## 5'-nucleotidase domain-containing 2 (nt5dc2) in Danio rerio

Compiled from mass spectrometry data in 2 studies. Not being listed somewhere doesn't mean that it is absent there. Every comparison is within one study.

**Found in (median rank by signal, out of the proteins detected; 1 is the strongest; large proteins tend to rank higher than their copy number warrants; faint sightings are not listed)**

larval trunk | no. 540 of 5700 (1 study)

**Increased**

zebrafish PAC2 embryonic cell line cultured cells | day 14 (stationary phase) vs day 8 (exponential phase) | 4.3x (n=4)
zebrafish PAC2 embryonic cell line cultured cells | day 28 (late stationary phase) vs day 4 (early exponential phase) | 3x (n=3)
zebrafish PAC2 embryonic cell line cultured cells | day 18 (early stationary phase) vs day 7 (mid-exponential phase) | 4.1x (n=3)